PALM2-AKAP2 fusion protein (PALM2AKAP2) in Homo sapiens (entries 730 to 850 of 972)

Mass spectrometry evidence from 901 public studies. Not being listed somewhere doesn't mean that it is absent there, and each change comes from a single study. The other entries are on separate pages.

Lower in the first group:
day 7 of neuronal induction vs undifferentiated iPSCs [human iPSC-derived cells carrying doxycycline-inducible NGN2, cultured feeder-free]: 1.8-fold (n=3)
day 14 of neuronal induction vs undifferentiated iPSCs [human iPSC-derived cells carrying doxycycline-inducible NGN2, cultured feeder-free]: 1.7-fold (n=3)
aneurysm tissue without thrombus vs control aorta [infrarenal abdominal aorta tissue from human adults]: 5.3-fold (n=5)
day 28 of neuronal differentiation vs undifferentiated iPSCs [human KOLF2.1J iPSCs differentiated into neurons in culture]: 3.3-fold (n=5)
day 5 vs day 0 of doxycycline-induced NGN3 differentiation [human NGN3-inducible iPSC-derived neurons (NGN3m line) differentiated in culture]: 2.1-fold (n=3)
day 5 vs day 3 of doxycycline-induced NGN3 differentiation [human NGN3-inducible iPSC-derived neurons (NGN3m line) differentiated in culture]: 1.9-fold (n=3)
HSV-1 (MOI 1, 5 days) vs mock infection [human iPSC-derived (KOLF2.1J) neurons differentiated for 21 days]: 1.6-fold (n=3)
day 4 of differentiation vs day 0 iPSCs [human Ff-I01 iPSCs differentiated into hepatocyte-like cells in 2D culture]: 2.3-fold (n=2)
day 9 of differentiation vs day 0 iPSCs [human Ff-I01 iPSCs differentiated into hepatocyte-like cells in 2D culture]: 1.3-fold (n=3)
differentiation day 2 (48 h) vs proliferating myoblasts (day -1) [immortalized human KM155C25 skeletal muscle satellite cells]: 1.5-fold (n=3)
differentiation day 3 (72 h) vs proliferating myoblasts (day -1) [immortalized human KM155C25 skeletal muscle satellite cells]: 1.8-fold (n=3)
differentiation day 4 (96 h) vs proliferating myoblasts (day -1) [immortalized human KM155C25 skeletal muscle satellite cells]: 1.7-fold (n=3)
hepatocellular carcinoma tumor vs adjacent non-tumor tissue [liver tissue from patients with hepatocellular carcinoma]: 2.1-fold (n=124)
hepatocellular carcinoma tumor vs matched adjacent non-tumor tissue [liver tissue of hepatocellular carcinoma patients]: 1.7-fold (n=8)
lymphocyte-rich hepatocellular carcinoma vs adjacent normal tissue [formalin-fixed paraffin-embedded liver tissue from patients with hepatocellular carcinoma]: 1.6-fold (n=13)
LNCaP prostate cancer cells vs benign RWPE-1 cells, both in MEM [human LNCaP prostate cancer cells vs human RWPE-1 benign prostate epithelial cells]: quantified only in RWPE-1 MEM (n=3)
idiopathic pulmonary fibrosis vs control [lung tissue biopsies from adult patients]: 2-fold (n=11)
lung adenocarcinoma vs matched adjacent normal lung [surgically resected lung tissue from lung adenocarcinoma patients]: 2-fold (n=22)
lung tumor vs normal tumor-adjacent tissue [lung tissue of non-small cell lung cancer patients]: 4.2-fold (n=25)
CD44 siRNA knockdown vs control [human MDA-MB-231 breast cancer cells]: 1.5-fold (n=3)
CD44 siRNA knockdown vs control [human MDA-MB-468 breast cancer cells]: 1.3-fold (n=3)
100 nM crenolanib vs DMSO control [human MOLM-14 acute myeloid leukemia cells]: 2-fold (n=3)
crenolanib plus HPI-1 combination vs DMSO control [human MOLM-14 acute myeloid leukemia cells]: 1.5-fold (n=3)
100 nM crenolanib vs DMSO control [extracellular vesicles secreted by human MOLM-14 acute myeloid leukemia cells]: 1.6-fold (n=3)
10 nM crenolanib plus 50 nM HPI-1 vs DMSO control [extracellular vesicles secreted by human MOLM-14 acute myeloid leukemia cells]: 1.3-fold (n=3)
CAF-induced MDSC vs immature dendritic cells [monocyte-derived myeloid cells from healthy human blood donors]: 2.7-fold (n=3)
differentiation medium vs proliferation medium [immortalized human skeletal muscle cells (7304.1 line) in differentiation medium vs immortalized human skeletal muscle cells (7304.1 line) in proliferation medium]: 1.7-fold (n=3)
ONECUT2 induction with doxycycline vs uninduced [human NCI-H510 small cell lung cancer cells with doxycycline-inducible ONECUT2]: 1.5-fold (n=4)
wheldone (1 µM, 24 h) vs DMSO [human OV231 ovarian cancer cells]: 2.1-fold (n=3)
ZNF217 knockout vs wild type [human RC-K8 lymphoma cell clones]: 3.4-fold (n=4)
day 3 vs day 0 of neuronal induction, 2D culture [human ReNcell neural stem cells differentiated into neurons]: 1.5-fold (n=2)
day 8 vs day 0 of neuronal induction, 2D culture [human ReNcell neural stem cells differentiated into neurons]: 2.1-fold (n=2)
day 18 vs day 0 of neuronal induction, 2D culture [human ReNcell neural stem cells differentiated into neurons]: 1.8-fold (n=2)
day 3 vs day 0 of neuronal induction, 3D culture [human ReNcell neural stem cells differentiated into neurons]: 1.8-fold (n=2); this study has 2 more such comparisons
10 µM TBBPA vs DMSO (8 days) [in vitro differentiated human SGBS adipocytes]: 1.8-fold (n=4)
10 µM TCBPA vs DMSO (8 days) [in vitro differentiated human SGBS adipocytes]: 1.7-fold (n=4)
prostratin vs untreated [human U1 promonocytic cells latently infected with HIV-1]: 1.5-fold (n=3)
DON vs untreated [human U1 promonocytic cells latently infected with HIV-1]: 1.4-fold (n=3)
DON plus prostratin vs untreated [human U1 promonocytic cells latently infected with HIV-1]: 1.4-fold (n=3)
DON vs untreated [human U937 promonocytic cells]: 1.4-fold (n=3)
DON plus prostratin vs untreated [human U937 promonocytic cells]: 1.6-fold (n=3)
1 nM R1881 for 28 h vs DMSO [human VCaP prostate cancer cells after 2 days in hormone-deprived medium]: 1.6-fold (n=3)
MS chronic inactive lesion vs control white matter [laser-microdissected formalin-fixed post-mortem human brain tissue]: quantified only in control white matter (n=3)

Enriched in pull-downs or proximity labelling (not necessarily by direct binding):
KRAS G12D PhastID pull-down vs no-bait control [PhastID proximity-labeling streptavidin pull-downs from human A549 cells]: 4.6-fold (n=3)
PLIN1-APEX2 labeling vs negative control without H2O2, both with forskolin [neutravidin pull-downs of biotinylated proteins from human adipocytes differentiated in culture from adipose-derived progenitor cells]: quantified only in PLIN1 Fsk (n=3)
6psHA pull-down vs biotin alone [pull-downs with NeutrAvidin beads from lysates of human bone marrow stromal cells]: quantified only in 6psHA (n=5)
ppsHA pull-down vs biotin alone [pull-downs with NeutrAvidin beads from lysates of human bone marrow stromal cells]: quantified only in ppsHA (n=5)
IQGAP3 promoter region 1 DNA pull-down vs control pull-down [biotinylated DNA pull-downs from nuclear extracts of human glioblastoma stem cells]: quantified only in promoter region 1 (n=2)
IQGAP3 promoter region 2 DNA pull-down vs control pull-down [biotinylated DNA pull-downs from nuclear extracts of human glioblastoma stem cells]: quantified only in promoter region 2 (n=2)
Kir2.1 wild-type BioID vs transmembrane control BioID [BirA*-FLAG bait BioID streptavidin pull-downs from human Flp-In T-REx 293 cells]: 4.6-fold (n=3)
AKAP2 pull-down vs empty vector pull-down [Strep-Tactin pull-downs from human HEK293T cells]: 1100-fold (n=3)
FLAG-PRKAR1A pull-down vs empty vector pull-down [anti-FLAG pull-downs from human HKE3 colorectal cancer cells]: 9.1-fold (n=6)
CCDC88A-ALK pull-down vs empty vector pull-down [affinity purifications from immortalized normal human astrocytes]: 2.2-fold (n=3)
Kv1.3-TurboID fusion pull-down vs non-TurboID control pull-down [streptavidin pull-downs of biotinylated proteins from human Jurkat T cells]: quantified only in Kv1.3-TurboID (n=3)
UltraID-MALT1 wild type vs UltraID-P2A-MALT1 control [streptavidin pull-downs of biotin-labelled proteins from MALT1-knockout Jurkat cells reconstituted with UltraID constructs]: quantified only in UltraID-MALT1 wt (n=3)
MCAM-BirA*-HA pull-down vs Lyn11-BirA*-HA pull-down [BioID streptavidin pull-downs from human melanoma cells]: 2.1-fold (n=3)
IFNAR2-TurboID vs Lyn11-GFP-TurboID, no IFN-α2 [streptavidin pull-downs of biotinylated proteins from human MRC-5/hTERT lung fibroblasts expressing TurboID fusions]: 4.4-fold (n=3)
IFNAR2-TurboID vs Lyn11-GFP-TurboID, both with IFN-α2 for 20 min [streptavidin pull-downs of biotinylated proteins from human MRC-5/hTERT lung fibroblasts expressing TurboID fusions]: 3.5-fold (n=3)
IFNAR2-TurboID vs Lyn11-GFP-TurboID, both with IFN-α2 for 60 min [streptavidin pull-downs of biotinylated proteins from human MRC-5/hTERT lung fibroblasts expressing TurboID fusions]: 4-fold (n=3)
anti-BOLL pull-down vs IgG control pull-down [immunoprecipitates from oocyte-like cells differentiated from human H9 embryonic stem cells with BMP4 and BOLL overexpression]: 2.1-fold (n=2)
BirA*-KRasG12V pull-down vs BirA* alone, cells on plastic dishes [streptavidin pull-downs from a human pancreatic cell line (KP4, Suit-2 or h6c7) expressing BirA* constructs]: 18-fold (n=3)
anti-phospho-STAT3 (Y705) pull-down vs IgG control pull-down, scrambled siRNA [pull-downs from human primary CD4+ T cells differentiated in culture into Th17 cells]: quantified only in Scrambled pSTAT3 (n=4)

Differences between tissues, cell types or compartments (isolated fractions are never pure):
embryonal carcinoma cells vs foreskin fibroblasts [Homo sapiens]: quantified only in Fibroblasts (n=3)
late vs early endosomes, infected without amphotericin B [Homo sapiens A549 cells]: 5-fold lower (n=3)
primary adipocytes vs stromal vascular fraction [Homo sapiens]: 2.7-fold higher (n=7)
anion exchange early peak vs protein extract [guanidine-HCl extracts of thoracic aortic aneurysm tissue from patients]: 11-fold higher (n=3)
anion exchange late peak vs early peak [guanidine-HCl extracts of thoracic aortic aneurysm tissue from patients]: 21-fold lower (n=3)
blood outgrowth endothelial cells vs umbilical vein endothelial cells, both untreated [Homo sapiens]: 1.8-fold higher (n=3)
CAF secretome vs colorectal cancer cell secretome [Homo sapiens culture medium]: 1.4-fold higher (n=9)
CD8+ T cells vs B cells [Homo sapiens]: quantified only in B cells (n=4)
isolated cerebral vessels vs bulk cortical tissue [cortical brain tissue of healthy adult humans]: 8.9-fold higher (n=4)
nucleus vs cytoplasm in mock-infected cells [Homo sapiens cultured cells]: 14-fold higher (n=4)
cultured fibroblasts vs cultured keratinocytes [Homo sapiens]: 5.7-fold higher (n=5)
embryonic stem cells vs foreskin fibroblasts [Homo sapiens]: quantified only in Fibroblasts (n=3)
epithelium overlying fibroblastic foci vs IPF alveoli [laser-capture microdissected formalin-fixed lung tissue from humans]: 12-fold lower (n=11)
fibroblasts vs embryonic stem cells [Homo sapiens]: 1.9-fold higher (n=3)
fibroblastic foci vs IPF alveoli [laser-capture microdissected formalin-fixed lung tissue from humans]: 3-fold lower (n=12)
fibroblasts vs iPSCs [Homo sapiens]: 5.3-fold higher (n=3)
foreskin fibroblasts vs H9 embryonic stem cells [Homo sapiens]: 2.9-fold higher (n=3)
foreskin fibroblasts vs HS980 embryonic stem cells [Homo sapiens]: 2.6-fold higher (n=3)
HBMEC/ciB vs hCMEC/D3 plasma membrane [Homo sapiens plasma membrane]: 1.8-fold lower (n=3)
plasma membrane vs crude membrane in hCMEC/D3 cells [Homo sapiens hCMEC/D3 cells]: 1.7-fold higher (n=3)
immortalized HCMEC/D3 cells vs primary HBMVEC [Homo sapiens]: 1.9-fold lower (n=3)
nuclear fraction vs cytoplasmic fraction [Homo sapiens HEK293F cells]: 2.3-fold higher (n=4)
hepatic stellate cells vs hepatocytes [Homo sapiens]: 1.7-fold higher (n=3)
HepG2 cells vs PH5CH hepatocytes [Homo sapiens]: 4.1-fold lower (n=3)
HLE cells vs PH5CH hepatocytes [Homo sapiens]: 2.5-fold lower (n=3)
HT-29 cells vs iPSCs [Homo sapiens]: 3.8-fold lower (n=3)
HUVECs vs iPSCs [Homo sapiens]: 7.9-fold higher (n=3)
KURAMOCHI vs OVSAHO cells [Homo sapiens]: 4.9-fold higher (n=6)
KURAMOCHI vs NIHOVCAR3 cells [Homo sapiens]: 4.4-fold higher (n=6)
KURAMOCHI vs CAOV3 cells [Homo sapiens]: 2-fold higher (n=6)
nucleus vs whole cell input [human neural stem cells]: 2.2-fold higher (n=4)
nucleus vs cytosol [human neural stem cells]: 2.8-fold higher (n=4)
islets vs exocrine tissue, non-pregnant [Homo sapiens]: 2-fold higher (n=6)
stroma vs tumor epithelium [Homo sapiens]: 2.3-fold higher (n=15)
extruded nanovesicles vs whole cell lysate [Homo sapiens trophectoderm stem cells]: 3.2-fold lower (n=5)
extracellular vesicles vs whole cell lysate [Homo sapiens trophectoderm stem cells]: 2.1-fold lower (n=6)
whole adipose tissue vs stromal vascular fraction [Homo sapiens]: 3.2-fold higher (n=7)

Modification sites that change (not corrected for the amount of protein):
K995 acetylation (Q9Y2D5): MS-275 (3 µM, 24 h) vs untreated [human HAP1 cells]: 1.5-fold higher (n=3)
S1009 phosphorylation (Q9Y2D5): 30 min anti-IgM stimulation vs unstimulated, both with DMSO solvent [human BL-2 Burkitt lymphoma cells]: 1.4-fold higher (n=2)
S1009 phosphorylation (Q9Y2D5): MRTX1257 (24 h) vs DMSO [human NCI-H358 lung cancer cells]: 1.7-fold lower (n=4)
S1009 phosphorylation (Q9Y2D5): advanced heart failure vs non-failing control [left ventricle myocardium of adult humans]: 2.4-fold higher (n=8)
S1009 phosphorylation (Q9Y2D5): 4 days vs 0 min of differentiation [human pluripotent stem cells differentiating into cerebral organoids]: 1.4-fold lower (n=4)
S1009 phosphorylation (Q9Y2D5): 8 days vs 0 min of differentiation [human pluripotent stem cells differentiating into cerebral organoids]: 1.6-fold lower (n=4)
S1083 phosphorylation (Q9Y2D5): 2 µM rosiglitazone vs solvent control [differentiated human SGBS adipocytes at day 12]: 1.8-fold higher (n=4)
S155 phosphorylation (Q9Y2D5): CRP-XL (10 µg/ml, 5 min) vs resting [washed blood platelets from healthy adult volunteers]: 1.4-fold higher (n=5)
S226 phosphorylation (Q9Y2D5): 2 µM rosiglitazone vs solvent control [differentiated human SGBS adipocytes at day 12]: 4.1-fold higher (n=4)
S352 phosphorylation (Q9Y2D5): DYRK1A(WT)-SFB overexpression vs parental [human RPE-1 retinal pigment epithelial cells]: 4.3-fold higher (n=4)
S352 phosphorylation (Q9Y2D5): kinase-dead DYRK1A(K188R)-SFB vs wild-type DYRK1A-SFB overexpression [human RPE-1 retinal pigment epithelial cells]: 3.6-fold lower (n=4)
S352 phosphorylation (Q9Y2D5): differentiated adipocytes (solvent) vs preadipocytes [differentiated human SGBS adipocytes at day 12 vs human SGBS preadipocytes]: 1.9-fold higher (n=4)
S366 phosphorylation (Q9Y2D5): MRTX1257 (24 h) vs DMSO [human NCI-H358 lung cancer cells]: 1.4-fold lower (n=4)
S366 phosphorylation (Q9Y2D5): 8 days vs 0 min of differentiation [human pluripotent stem cells differentiating into cerebral organoids]: 1.4-fold lower (n=4)
S377 phosphorylation (Q9Y2D5): USP7 inhibitor (4 h) vs untreated [human retinal pigment epithelial cells]: 1.4-fold lower (n=2)
S377 phosphorylation (Q9Y2D5): okadaic acid vs untreated [human retinal pigment epithelial cells]: 1.3-fold higher (n=3)
S383 phosphorylation (Q9Y2D5): SARS-CoV-2 infection (24 h) vs mock [human A549-ACE2 cells]: 1.6-fold higher (n=3)
S383 phosphorylation (Q9Y2D5): RICTOR shRNA vs scrambled shRNA, both not irradiated [human ACHN kidney cancer cells with RICTOR shRNA vs human ACHN kidney cancer cells with scrambled shRNA]: 1.7-fold higher (n=4)
S383 phosphorylation (Q9Y2D5): 10% serum (10 min) vs untreated [human DLD-1 cells]: 1.6-fold higher (n=4)
S383 phosphorylation (Q9Y2D5): MRTX1257 (24 h) vs DMSO [human NCI-H358 lung cancer cells]: 2-fold lower (n=4)
S383 phosphorylation (Q9Y2D5): MRTX1257 (72 h) vs DMSO [human NCI-H358 lung cancer cells]: 1.4-fold lower (n=4)
S383 phosphorylation (Q9Y2D5): advanced heart failure vs non-failing control [left ventricle myocardium of adult humans]: 2.1-fold higher (n=8)